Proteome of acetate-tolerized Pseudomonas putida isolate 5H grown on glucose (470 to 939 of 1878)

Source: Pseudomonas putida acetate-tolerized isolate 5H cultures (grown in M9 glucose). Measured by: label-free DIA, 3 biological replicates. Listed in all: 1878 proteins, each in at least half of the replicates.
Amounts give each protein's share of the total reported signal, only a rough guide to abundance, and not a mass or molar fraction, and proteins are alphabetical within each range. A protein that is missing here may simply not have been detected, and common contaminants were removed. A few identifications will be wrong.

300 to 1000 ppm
gene	accession	name
acdA	Q88H69	Acyl-CoA dehydrogenase
acoA	Q88QD9	Acetoin dehydrogenase, alpha subunit
ahpF	P0A155	Alkyl hydroperoxide reductase subunit F
algP	Q88RD8	Alginate regulatory protein AlgP
algY	Q88MY8	Alginate biosynthesis negative regulator, serine protease AlgY
argF	Q88NX4	Ornithine carbamoyltransferase
bamD	Q88Q73	Outer membrane protein assembly factor BamD
bioB	Q88QX2	Biotin synthase
cafA	Q88PB3	Cytoplasmic axial filament protein
cbpA	Q88DH7	Curved DNA-binding protein
cmk	Q88M04	Cytidylate kinase
crc	Q88C91	Catabolite repression control protein
cysB	Q88KG3	Transcriptional regulator CysB
dcd	Q88NV4	dCTP deaminase
ddlB	Q88N74	D-alanine--D-alanine ligase B
dxs	Q88QG7	1-deoxy-D-xylulose-5-phosphate synthase
fabA	Q88FC4	3-hydroxydecanoyl-[acyl-carrier-protein] dehydratase
fklB-2	Q88M60	Peptidyl-prolyl cis-trans isomerase
fruB	Q88PQ5	Phosphotransferase system, fructose-specific EI/HPr/EIIA components
ftsY	Q88CR9	Signal recognition particle receptor FtsY
fumC-1	Q88PA6	Fumarate hydratase class II
ggt-2	Q88E09	Gamma-glutamyltransferase
glgX	Q88FN4	Glycogen operon protein GlgX homolog
glk	Q88P42	Glucokinase
glnE	Q88QZ4	Bifunctional glutamine synthetase adenylyltransferase/adenylyl-removing enzyme
gltR-2	Q88P41	DNA-binding response regulator GltR
gpsA	Q88FC9	Glycerol-3-phosphate dehydrogenase [NAD(P)+]
hemB-1	Q88IT6	Delta-aminolevulinic acid dehydratase
hemE	Q88CV6	Uroporphyrinogen decarboxylase
hemK	Q88PW4	Release factor glutamine methyltransferase
hisB	Q88R45	Imidazoleglycerol-phosphate dehydratase
hrpA	Q88EC0	ATP-dependent helicase HrpA
hsdM	Q88DS8	Type I restriction-modification system, M subunit
hslO	Q88R81	33 kDa chaperonin
ibpA	Q88LF1	Heat-shock protein IbpA
ilvA-1	Q88HB4	L-threonine dehydratase
iscU	Q88PK7	Iron-sulfur cluster assembly scaffold protein IscU
ligA	Q88F25	DNA ligase
lolA	Q88FS9	Outer-membrane lipoprotein carrier protein
lysA-2	Q88CF4	Diaminopimelate decarboxylase
metZ	Q88LD4	O-succinylhomoserine sulfhydrylase
mpl	Q88QE7	UDP-N-acetylmuramate:L-alanyl-gamma-D-glutamyl-meso-diaminopimelate ligase
mqo2	Q88NF9	Probable malate:quinone oxidoreductase 2
murC	Q88N75	UDP-N-acetylmuramate--L-alanine ligase
mutS	Q88ME7	DNA mismatch repair protein MutS
ntrC	Q88CY1	Two-component response regulator NtrC
omlA	Q88DT8	Outer membrane protein assembly factor BamE
ompH	Q88MH1	Outer membrane protein OmpH
oprH	Q88NM2	Outer membrane protein H1
parC	Q88DB5	DNA topoisomerase 4 subunit A
phaA	Q88D25	Poly(3-hydroxyalkanoate) polymerase 1
potG	Q88CK1	Polyamine-transporting ATPase
ppnP	Q88F51	Pyrimidine/purine nucleoside phosphorylase
ppsD	Q88F79	Non-ribosomal siderophore peptide synthetase
ppx	Q88CG5	Exopolyphosphatase
PP_0018	Q88RW1	TIGR04255 family protein
PP_0282	Q88R52	Amino acid ABC transporter, periplasmic amino acid-binding protein
PP_0368	Q88QW6	Acyl-CoA dehydrogenase, putative
PP_0591	Q88QA3	Adenine deaminase
PP_0750	Q88PU8	Aminopeptidase
PP_0953	Q88P99	ABC transporter, ATP-binding protein, putative
PP_0957	Q88P95	Arabinose 5-phosphate isomerase
PP_1121	Q88NT3	OmpA family protein
PP_1230	Q88NH9	DUF945 domain-containing protein
PP_1322	Q88N90	Lipoprotein, putative
PP_1347	Q88N68	Glutathione S-transferase family protein
PP_1488	Q88MT0	Methyl-accepting chemotaxis transducer
PP_1588	Q88MI3	Aminotransferase, class I
PP_1752	Q88M23	Polyphosphate kinase-2-related domain-containing protein
PP_1794	Q88LY2	DUF4214 domain-containing protein
PP_1845	Q88LT2	Enoyl-CoA hydratase/isomerase family protein
PP_1876	Q88LQ3	ATP/GTP-binding protein of the AAA+ family
PP_1893	Q88LN6	Acyl-CoA dehydrogenase, putative
PP_1941	Q88LJ1	HTH tetR-type domain-containing protein
PP_1993	Q88LE1	Motility protein fimV
PP_2037	Q88L98	Aldolase, putative
PP_2152	Q88KY7	Glycerophosphoryl diester phosphodiesterase, putative
PP_2320	Q88KH0	L,D-TPase catalytic domain-containing protein
PP_2335	Q88KF5	Citrate synthase
PP_3088	Q88IB1	ImpA N-terminal domain-containing protein
PP_3092	Q88IA7	Type IV / VI secretion system DotU domain-containing protein
PP_3093	Q88IA6	Type VI secretion system baseplate subunit TssK
PP_3094	Q88IA5	Type VI secretion system lipoprotein TssJ
PP_3108	Q88I91	Rhs-related protein
PP_3248	Q88HV5	Dyp-type peroxidase family protein
PP_3382	Q88HH6	Gluconate dehydrogenase cytochrome c subunit, putative
PP_3431	Q88HC9	ThiJ/PfpI family protein
PP_3491	Q88H70	Enoly-coenzyme A hydratase/isomerase family protein
PP_3611	Q88GV6	Uncharacterized protein
PP_3754	Q88GH0	Beta-ketothiolase
PP_3783	Q88GE1	Syringomycin biosynthesis enzyme 2
PP_3988	Q88FU4	ATP-binding protein
PP_4220	Q88F78	Non-ribosomal peptide synthetase domain protein, putative
PP_4379	Q88ES4	3-oxoacyl-(Acyl-carrier-protein) synthase III
PP_4506	Q88EF9	Nitroreductase family protein
PP_4545	Q88EC1	3-oxoacyl-(Acyl-carrier-protein) synthase III, putative
PP_4573	Q88E93	ATPase, AAA family
PP_4798	Q88DM7	Membrane-bound lytic murein transglycosylase, putative
PP_4834	Q88DJ1	SPFH domain/Band 7 family protein
PP_4867	Q88DF8	Branched-chain amino acid ABC transporter, periplasmic amino acid-binding protein
PP_4881	Q88DE5	Iron ABC transporter, periplasmic iron-binding protein, putative
PP_4898	Q88DC9	tRNA threonylcarbamoyladenosine biosynthesis protein TsaE
PP_5058	Q88CX2	Carboxyl-terminal protease
PP_5118	Q88CR2	Thiosulfate sulfurtransferase, putative
PP_5187	Q88CJ4	Thiamine triphosphatase
PP_5206	Q88CH5	Membrane fusion protein
PP_5283	Q88C98	Periplasmic dipeptide-binding protein, putative
proB	Q88Q07	Glutamate 5-kinase
proC-2	Q88CT5	Pyrroline-5-carboxylate reductase
prpB	Q88KF6	2-methylisocitrate lyase
purK	Q88C48	N5-carboxyaminoimidazole ribonucleotide synthase
purU-2	Q88N49	Formyltetrahydrofolate deformylase
pyrD	Q88L40	Dihydroorotate dehydrogenase (quinone)
pyrE	Q88C92	Orotate phosphoribosyltransferase
pyrF	Q88LW2	Orotidine 5'-phosphate decarboxylase
ribBA-1	Q88QH7	3,4-dihydroxy-2-butanone 4-phosphate synthase
rimO	Q88NL0	Ribosomal protein uS12 methylthiotransferase RimO
rlmN	Q88PK0	Dual-specificity RNA methyltransferase RlmN
rmlD	Q88LZ2	dTDP-4-dehydrorhamnose reductase
rpe	Q88QS3	Ribulose-phosphate 3-epimerase
rpmI	Q88K25	Large ribosomal subunit protein bL35
rpoN	P0A171	RNA polymerase sigma-54 factor
spoT	Q88C81	Guanosine-3',5'-bis(Diphosphate) 3'-pyrophosphohydrolase
thiG	Q88CS6	Thiazole synthase
trpC	Q88QR6	Indole-3-glycerol phosphate synthase
trpD	Q88QR7	Anthranilate phosphoribosyltransferase
ubiD	Q88CG8	3-octaprenyl-4-hydroxybenzoate carboxy-lyase
ubiE	Q88D17	Ubiquinone/menaquinone biosynthesis C-methyltransferase UbiE
uvrD	Q88C31	DNA helicase
xanA	Q88LZ9	Phosphomannomutase
xpt	Q88CB6	Xanthine phosphoribosyltransferase
zipA	Q88F24	Cell division protein ZipA

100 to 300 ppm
gene name	accession	protein name
acoB	Q88QE0	Acetoin dehydrogenase, beta subunit
acsA2	Q88DW6	Acetyl-coenzyme A synthetase 2
algB	Q88RJ6	Alginate biosynthesis transcriptional regulatory protein AlgB
algC	Q88C93	Phosphomannomutase/phosphoglucomutase
algZ	Q88EJ2	Alginate biosynthesis transcriptional activator
amgK	Q88QT3	N-acetylmuramate/N-acetylglucosamine kinase
anr	Q88F34	Transcriptional regulator Anr
apt	Q88F33	Adenine phosphoribosyltransferase
argA	P0A0Z9	Amino-acid acetyltransferase
argC2	P59308	N-acetyl-gamma-glutamyl-phosphate reductase 2
aroC	Q88LU7	Chorismate synthase
aruG	Q88EI3	Arginine N-succinyltransferase
astD	Q88EI4	N-succinylglutamate 5-semialdehyde dehydrogenase
atpB	Q88BW8	ATP synthase subunit a
atpE	Q88BW9	ATP synthase subunit c
betB	Q88CW7	Betaine aldehyde dehydrogenase
bglX	Q88N13	Periplasmic beta-glucosidase
bioD	Q88QW8	ATP-dependent dethiobiotin synthetase BioD
bkdB	Q88EQ0	2-oxoisovalerate dehydrogenase, lipoamide acyltransferase component
braF	Q88NR7	Branched-chain amino acid ABC transporter, ATP-binding protein
catA	Q88GK8	Catechol 1,2-dioxygenase
ccoO-1	Q88F48	Cytochrome c oxidase, cbb3-type, subunit II
ccoP-1	Q88F46	Cbb3-type cytochrome c oxidase subunit
chrR	Q88FF8	Quinone reductase
coaBC	Q88C96	Phosphopantothenoylcysteine decarboxylase/phosphopantothenate--cysteine ligase
copA	Q88C03	Copper resistance protein A
copB	Q88C04	Copper resistance protein B
crp	Q88QR4	Catabolite gene activator Crp
cspA-1	Q88MP8	Cold shock protein CspA
csrA	Q88G93	Translational regulator CsrA
cstA	Q88E27	Carbon starvation protein CstA
cti	Q88KB4	Esterified fatty acid cis/trans isomerase
cumA	Q88P19	Multicopper oxidase
cyaY	Q88CF6	Iron-sulfur cluster assembly protein CyaY
cysA	Q88CL2	Sulfate/thiosulfate import ATP-binding protein CysA
cysG	Q88FT3	Siroheme synthase
cysH	Q88KG2	Phosphoadenosine phosphosulfate reductase
dacB	Q88L37	D-alanyl-D-alanine carboxypeptidase
dapE	Q88MP5	Succinyl-diaminopimelate desuccinylase
dbpA	Q88D75	ATP-dependent RNA helicase DbpA
def1	Q88RR1	Peptide deformylase 1
dnaB	Q88DF2	Replicative DNA helicase
dnaE	Q88MG5	DNA-directed DNA polymerase
dnaX	Q88F30	DNA polymerase III, gamma and tau subunits
elbB	Q88CG1	Enhancing lycopene biosynthesis protein 2
era	Q88MY4	GTPase Era
fabZ	Q88MG9	3-hydroxyacyl-[acyl-carrier-protein] dehydratase FabZ
fadB	Q88L02	Fatty acid oxidation complex subunit alpha
fadB1x	Q88KS2	Enoyl-CoA hydratase/isomerase FadB1x
fadD	Q88EB7	Long-chain-fatty-acid-CoA ligase
fmt	Q88RR2	Methionyl-tRNA formyltransferase
folE1	Q88LV4	GTP cyclohydrolase 1 1
folP	Q88DV2	Dihydropteroate synthase
fruR	Q88PQ6	Fructose transport system repressor FruR
ftsK	Q88FS8	DNA translocase FtsK
fumC	Q88M20	Fumarate hydratase class II
fusB	Q88FI4	Elongation factor G 2
gcd	Q88MX4	Glucose dehydrogenase (Pyrroloquinoline-quinone)
gcvT	Q88CI7	Aminomethyltransferase
glgP	Q88CY8	Alpha-1,4 glucan phosphorylase
gloA	Q88GF8	Lactoylglutathione lyase
glpK	Q88NX8	Glycerol kinase
glxR	Q88F01	2-hydroxy-3-oxopropionate reductase
gnd	Q88FP6	6-phosphogluconate dehydrogenase
gor	Q88GA5	Glutathione reductase
greA	Q88DU7	Transcription elongation factor GreA
gshB	Q88D35	Glutathione synthetase
hemF	Q88RQ6	Oxygen-dependent coproporphyrinogen-III oxidase
hemN	Q88F35	Coproporphyrinogen-III oxidase
hflX	Q88DD4	GTPase HflX
hisH	Q88R44	Imidazole glycerol phosphate synthase subunit HisH
hmp	Q88PP0	Flavohemoprotein
hsdR	Q88DS9	Type I restriction-modification system, R subunit
hslV	Q88D28	ATP-dependent protease subunit HslV
hupA	Q88C70	DNA-binding protein HU-alpha
ilvA-2	Q88CN1	L-threonine dehydratase
infA	P65117	Translation initiation factor IF-1
ispH	Q88Q89	4-hydroxy-3-methylbut-2-enyl diphosphate reductase
ivd	Q88FM5	Isovaleryl-CoA dehydrogenase
kdsA1	Q88MG0	2-dehydro-3-deoxyphosphooctonate aldolase 1
kdsB	Q88LM7	3-deoxy-manno-octulosonate cytidylyltransferase
lepB	Q88MY6	Signal peptidase I
lipB	Q88DM4	Octanoyltransferase
lnt	Q88DN4	Apolipoprotein N-acyltransferase
lptA	Q88P98	Lipopolysaccharide export system protein LptA
lpxA	Q88MG8	Acyl-[acyl-carrier-protein]--UDP-N-acetylglucosamine O-acyltransferase
lysA-1	Q88L58	Diaminopimelate decarboxylase
malQ	Q88FN7	4-alpha-glucanotransferase
map	Q88MI1	Methionine aminopeptidase
metY	Q88JW9	O-acetylhomoserine sulfhydrylase
mioC	Q88E40	MioC protein
mmsA-1	Q88Q97	Methylmalonate-semialdehyde dehydrogenase
mnmA	Q88FR9	tRNA-specific 2-thiouridylase MnmA
mnmG	Q88RW8	tRNA uridine 5-carboxymethylaminomethyl modification enzyme MnmG
moaB-1	Q88L15	Molybdenum cofactor biosynthesis protein B
mqo3	Q88IS4	Probable malate:quinone oxidoreductase 3
mreC	Q88PB6	Rod shape determining protein MreC
msbA	Q88D92	ATP-dependent lipid A-core flippase
msrA	Q88QZ8	Peptide methionine sulfoxide reductase MsrA
mupP	Q88M11	N-acetylmuramic acid 6-phosphate phosphatase
murD	Q88N78	UDP-N-acetylmuramoylalanine--D-glutamate ligase
mvaB	Q88H25	Hydroxymethylglutaryl-CoA lyase
nadB	Q88MZ2	L-aspartate oxidase
nagZ	Q88KZ4	Beta-hexosaminidase
ndh	Q88Q70	NADH dehydrogenase
nfuA	Q88KB2	Fe/S biogenesis protein NfuA
nudE	Q88R74	ADP compound hydrolase
nuoI	Q88FH0	NADH-quinone oxidoreductase subunit I
nusB	Q88QH5	Transcription antitermination protein NusB
ohr	Q88LR9	Organic hydroperoxide resistance protein
ompR-1	Q88R87	DNA-binding response regulator OmpR
panC	Q88DW8	Pantothenate synthetase
parE	Q88DB2	DNA topoisomerase 4 subunit B
pcnB	Q88DX1	Poly(A) polymerase I
pdxH	Q88NS5	Pyridoxine/pyridoxamine 5'-phosphate oxidase
pet18	Q88I17	Aminopyrimidine aminohydrolase
petA	Q88N95	Ubiquinol-cytochrome c reductase iron-sulfur subunit
petC	Q88N93	Ubiquinol--cytochrome c reductase, cytochrome c1
phaJ1	Q88EB4	Enoyl-CoA hydratase, R-specific
pntB	Q88RH4	NAD(P) transhydrogenase subunit beta
potF-1	Q88CK0	Putrescine ABC transporter, periplasmic putrescine-binding protein
ppc	Q88MR4	Phosphoenolpyruvate carboxylase
PP_0111	Q88RL8	Sco1/SenC family protein
PP_0112	Q88RL7	ABC transporter, periplasmic binding protein, putative
PP_0116	Q88RL3	Lipoprotein, putative
PP_0165	Q88RG5	GGDEF domain protein
PP_0183	Q88RE7	Glutathione S-transferase family protein
PP_0188	Q88RE3	Uroporphyrin-III C-methyltransferase, putative
PP_0202	Q88RD0	CBS domain protein
PP_0203	Q88RC9	Tabtoxinine-beta-lactam limiting dipeptidase, putative
PP_0283	Q88R51	Amino acid ABC transporter, ATP-binding protein
PP_0321	Q88R13	L-threonine aldolase
PP_0354	Q88QY0	CBS domain protein
PP_0370	Q88QW4	Acyl-CoA dehydrogenase family protein
PP_0382	Q88QV2	Carbon-nitrogen hydrolase family protein
PP_0395	Q88QU1	Type IV piliation protein
PP_0396	P59351	UPF0229 protein PP_0396
PP_0428	Q88QR0	HIT family protein
PP_0482	Q88QK8	Ferroxidase
PP_0564	Q88QD0	DUF2333 family protein
PP_0566	Q88QC8	Translation initiation factor SUI1
PP_0596	Q88Q98	Beta-alanine--pyruvate transaminase
PP_0599	Q88Q96	PqiB family protein
PP_0640	Q88Q58	ATPase AAA-type core domain-containing protein
PP_0657	Q88Q41	Amino acid ABC transporter, periplasmic amino acid-binding protein, putative
PP_0658	Q88Q40	Homocysteine S-methyltransferase family protein
PP_0673	Q88Q25	Uncharacterized protein
PP_0711	Q88PY7	Hydrolase, isochorismatase family
PP_0725	Q88PX3	TPR domain protein
PP_0747	Q88PV1	Hypoxanthine phosphoribosyltransferase, putative
PP_0756	Q88PU2	Phospholipid/glycerol acyltransferase domain-containing protein
PP_0759	Q88PT9	Peptidase M48 domain-containing protein
PP_0765	Q88PT3	Adhesin
PP_0852	Q88PJ8	Transcriptional regulator, Cro/CI family
PP_0855	Q88PJ5	Ancillary SecYEG translocon subunit
PP_0888	Q88PG2	Response regulator
PP_0949	Q88PA1	Nucleotide-binding protein PP_0949
PP_0956	Q88P96	Phosphatase, YrbI family
PP_0998	Q88P55	DUF5064 domain-containing protein
PP_1016	Q88P37	Sugar ABC transporter, permease protein
PP_1078	Q88NX5	ABC transporter, ATP-binding protein, putative
PP_1098	Q88NV6	ATP-binding protein, Mrp/Nbp35 family
PP_1111	Q88NU3	Synthetase, putative
PP_1113	Q88NU1	Pyridoxal-phosphate dependent enzyme family protein
PP_1131	Q88NS3	Outer membrane lipoprotein, putative
PP_1134	Q88NS1	FAD-dependent protein C-terminal domain-containing protein
PP_1232	Q88NH7	Putative beta-barrel assembly-enhancing protease
PP_1236	Q88NH3	Glycine cleavage system transcriptional repressor, putative
PP_1245	Q88NG4	SH3b domain-containing protein
PP_1291	Q88NC1	PhoH family protein
PP_1309	Q88NA3	Z-ring associated protein G
PP_1314	Q88N98	Oxidoreductase, aldo/keto reductase family
PP_1348	Q88N67	MutT/nudix family protein/thiamine-phosphate pyrophosphorylase, putative
PP_1352	P59560	Nucleotide-binding protein PP_1352
PP_1423	Q88MZ5	tRNA-modifying protein YgfZ
PP_1481	Q88MT7	Betaine aldehyde dehydrogenase, putative
PP_1616	Q88MF5	D-isomer specific 2-hydroxyacid dehydrogenase family protein
PP_1720	Q88M54	Alcohol dehydrogenase, zinc-containing
PP_1726	Q88M48	ABC transporter, periplasmic binding protein
PP_1763	Q88M12	Oxidoreductase, short chain dehydrogenase/reductase family
PP_1789	Q88LY7	Hydrolase, haloacid dehalogenase-like family
PP_1792	Q88LY4	Glycosyl transferase, group 2 family protein
PP_1795	Q88LY1	Uncharacterized protein
PP_1816	Q88LW1	Alcohol dehydrogenase, zinc-containing
PP_1826	Q88LV1	Hydrolase, isochorismatase family
PP_1872	Q88LQ7	Aminotransferase, class I
PP_1895	Q88LN4	ABC transporter, ATP-binding protein
PP_1901	Q88LM8	UPF0434 protein PP_1901
PP_1908	Q88LM2	Peptidase, putative
PP_1987	Q88LE6	Methlytransferase, UbiE/COQ5 family
PP_1992	Q88LE2	Semialdehyde dehydrogenase family protein
PP_2007	Q88LC8	P-47-related protein
PP_2084	Q88L51	Putative 4-hydroxy-4-methyl-2-oxoglutarate aldolase
PP_2099	Q88L36	DUF469 domain-containing protein
PP_2105	Q88L30	DUF883 domain-containing protein
PP_2132	Q88L05	Universal stress protein
PP_2182	Q88KV7	ProQ/FinO domain-containing protein
PP_2187	Q88KV2	Universal stress protein family
PP_2238	Q88KQ2	Peptidase, M24 family protein
PP_2292	Q88KJ8	Uncharacterized protein
PP_2325	Q88KG5	2-dehydropantoate 2-reductase
PP_2331	Q88KF9	Inactive transglutaminase fused to 7 transmembrane helices
PP_2355	Q88KD5	Response regulator
PP_2364	Q88KC6	Peptidase M14 domain-containing protein
PP_2370	Q88KC0	DUF934 domain-containing protein
PP_2442	Q88K50	UPF0502 protein PP_2442
PP_2867	Q88IY2	Pyridine nucleotide-disulphide oxidoreductase family protein
PP_2932	Q88IR7	Amidase family protein
PP_2933	Q88IR6	Glutathione S-transferase family protein
PP_2936	Q88IR3	ABC transporter, ATP-binding protein
PP_2947	Q88IQ2	Transcriptional regulator MvaT, P16 subunit, putative
PP_3097	Q88IA2	Type VI secretion system baseplate subunit TssF
PP_3107	Q88I92	DUF1795 domain-containing protein
PP_3127	Q88I74	Exopolysaccharide transport protein, putative
PP_3128	Q88I73	Exopolysaccharide biosynthesis/transport protein, putative
PP_3155	Q88I46	Outer membrane ferric siderophore receptor, putative
PP_3232	Q88HX1	Acetyltransferase, GNAT family
PP_3288	Q88HR5	Universal stress protein family
PP_3384	Q88HH4	Gluconate 2-dehydrogenase gamma subunit
PP_3415	Q88HE5	Transcriptional regulator, LacI family
PP_3496	Q88H65	Endoribonuclease L-PSP
PP_3530	Q88H35	S-ureidoglycine aminohydrolase
PP_3558	Q88H07	Amino acid transporter, periplasmic amino acid-binding protein, putative
PP_3620	Q88GU7	Cofactor of beta-methylthiolation of ribosomal protein S12
PP_3638	Q88GT0	Acyl-CoA dehydrogenase, putative
PP_3649	Q88GR9	Transcriptional regulator, GntR family
PP_3693	Q88GM8	Transcriptional regulator MvaT, P16 subunit, putative
PP_3707	Q88GL4	DUF6602 domain-containing protein
PP_3761	Q88GG3	Sensor histidine kinase/response regulator
PP_3765	Q88GF9	Transcriptional regulator MvaT, P16 subunit, putative
PP_3768	Q88GF6	Shikimate 5-dehydrogenase/quinate 5-dehydrogenase family protein
PP_3777	Q88GE7	Methyltransferase domain-containing protein
PP_3785	Q88GD9	Uncharacterized protein
PP_3786	Q88GD8	Aminotransferase
PP_3787	Q88GD7	Beta-ketoacyl-[acyl-carrier-protein] synthase III N-terminal domain-containing protein
PP_3957	Q88FX0	Choline/carnitine/betaine transporter family protein
PP_4017	Q88FR6	JmjC domain-containing protein
PP_4067	Q88FM2	Acetyl-CoA carboxylase, biotin carboxylase, putative
PP_4147	Q88FF0	Peptide ABC transporter, periplamic peptide-binding protein
PP_4150	Q88FE7	Peptide ABC transporter, ATP-binding protein
PP_4198	Q88FA0	OmpA family protein
PP_4223	Q88F75	Diaminobutyrate-2-oxoglutarate transaminase
PP_4243	Q88F56	Pyoverdine synthetase
PP_4259	Q88F40	Iron-sulfur cluster-binding protein
PP_4268	Q88F31	Nucleoid-associated protein PP_4268
PP_4283	Q88F16	Transcriptional regulator, GntR family
PP_4421	Q88EN3	Aminotransferase, class III
PP_4517	Q88EE8	YecA family protein
PP_4570	Q88E96	Aspartyl/asparaginy/proline hydroxylase domain-containing protein
PP_4588	Q88E78	Nitroreductase family protein
PP_4642	Q88E26	Cyclic diguanosine monophosphate-binding protein
PP_4646	Q88E22	Ferredoxin--NADP+ reductase, putative
PP_4682	Q88DY6	Lipoprotein, putative
PP_4696	Q88DX2	Nitrogen regulation protein NR(I)
PP_4704	Q88DW4	DUF748 domain-containing protein
PP_4720	Q88DU9	RNA binding protein
PP_4766	Q88DQ7	ATP-dependent RNA helicase, DEAD box family
PP_4787	Q88DN7	PhoH family protein
PP_4789	Q88DN5	Metal ion transporter, putative
PP_4802	Q88DM3	UPF0250 protein PP_4802
PP_4819	Q88DK6	Zinc finger/thioredoxin putative domain-containing protein
PP_4849	Q88DH6	DnaK protein, putative
PP_4862	Q88DG3	Oxidoreductase, short chain dehydrogenase/reductase family
PP_4910	Q88DB7	Histidine kinase
PP_4911	Q88DB6	ABC-type transport auxiliary lipoprotein component domain-containing protein
PP_4931	Q88D96	FAD dependent oxidoreductase domain-containing protein
PP_4937	Q88D90	Toluene tolerance protein
PP_4969	Q88D58	DUF1090 domain-containing protein
PP_4975	Q88D52	Long-chain acyl-CoA thioester hydrolase family protein
PP_5055	Q88CX5	Rhodanese domain protein
PP_5084	Q88CU6	Penicillin-binding protein
PP_5112	Q88CR8	Zinc protease, putative
PP_5127	Q88CQ3	Ribosomal RNA large subunit methyltransferase I
PP_5182	Q88CJ8	Aminotransferase, class III
PP_5183	Q88CJ7	Glutamine synthetase, putative
PP_5184	Q88CJ6	Glutamine synthetase, putative
PP_5196	Q88CI5	Iron ABC transporter, periplasmic iron-binding protein, putative
PP_5201	Q88CI0	UPF0149 protein PP_5201
PP_5232	Q88CE9	Transcriptional regulator SutA RNAP-binding domain-containing protein
PP_5295	Q88C88	YicC family protein
PP_5304	Q88C79	Lipoprotein, putative
PP_5309	Q88C74	Transcriptional regulator, LysR family
PP_5311	Q88C72	Signal transduction protein
PP_5353	Q88C30	Tim44-like domain-containing protein
PP_5378	Q88C05	Cytochrome c family protein
PP_5392	Q88BZ1	Beta-propeller fold lactonase family protein
PP_5393	Q88BZ0	Metal-binding chaperone
pqqB	Q88QV5	Coenzyme PQQ synthesis protein B
pqqC	Q88QV6	Pyrroloquinoline-quinone synthase
prfA	Q88PW5	Peptide chain release factor 1
pta	Q88PS4	Phosphate acetyltransferase
ptxS	Q88HH7	HTH-type transcriptional regulator PtxS
purN	Q88MB0	Phosphoribosylglycinamide formyltransferase
pyrR	Q88D31	Transcriptional regulator PyrR
queA	Q88PL8	S-adenosylmethionine:tRNA ribosyltransferase-isomerase
quiP	Q88NU6	Acyl-homoserine lactone acylase QuiP
radA	Q88E24	DNA repair protein radA
rbfA	Q88DV8	Ribosome-binding factor A
rhdA-2	Q88DC0	Sulfurtransferase
ribA	Q88QH1	GTP cyclohydrolase-2
ribD	Q88QH9	Riboflavin biosynthesis protein RibD
ribE-1	Q88QH8	Riboflavin synthase, alpha subunit
ribF	Q88Q93	Riboflavin biosynthesis protein
rlmE	Q88DV0	Ribosomal RNA large subunit methyltransferase E
rlmJ	Q88D82	Ribosomal RNA large subunit methyltransferase J
rlmL	Q88L39	Ribosomal RNA large subunit methyltransferase K/L
rpiA	Q88CN0	Ribose-5-phosphate isomerase A
rpmD	Q88QL7	Large ribosomal subunit protein uL30
rpoS	Q88ME8	RNA polymerase sigma factor RpoS
rpoZ	Q88C82	DNA-directed RNA polymerase subunit omega
rsfS	Q88DL6	Ribosomal silencing factor RsfS
rsmA	Q88QT6	Ribosomal RNA small subunit methyltransferase A
rsmG	P0A124	Ribosomal RNA small subunit methyltransferase G
rsmH	Q88N84	Ribosomal RNA small subunit methyltransferase H
rsmI	Q88N86	Ribosomal RNA small subunit methyltransferase I
sdhC	Q88FA5	Succinate dehydrogenase, cytochrome b556 subunit
sdhD	Q88FA6	Succinate dehydrogenase, hydrophobic membrane anchor protein
ssb	Q88QK5	Single-stranded DNA-binding protein
sspA	Q88N92	Stringent starvation protein A
thiE	Q88DP1	Thiamine-phosphate synthase
thrB	Q88RK8	Homoserine kinase
thyA	Q88CN9	Thymidylate synthase
tldD	Q88PB0	TldD protein
tolQ	Q88NI8	Biopolymer transport protein TolQ
tpiA	Q88DV4	Triosephosphate isomerase
trmA	Q88E14	tRNA/tmRNA (uracil-C(5))-methyltransferase
trpG	Q88QR8	Anthranilate synthase, component II
trx-1	Q88QI2	Thioredoxin
ttcA	Q88MD2	tRNA-cytidine(32) 2-sulfurtransferase
ttg2A	Q88P94	Toluene tolerance ABC efflux transporter, ATP-binding protein
ttg2C	Q88P92	Toluene tolerance ABC transporter, periplasmic substrate-binding protein
ttgA	Q88N30	Probable efflux pump periplasmic linker TtgA
ubiG	Q88M10	Ubiquinone biosynthesis O-methyltransferase
uvrB	Q88LF9	UvrABC system protein B
vacJ	Q88KX6	VacJ lipoprotein
xenB	Q88PD0	Xenobiotic reductase B
xthA	Q88IV9	Exodeoxyribonuclease III
zapE	Q88NA0	Cell division protein ZapE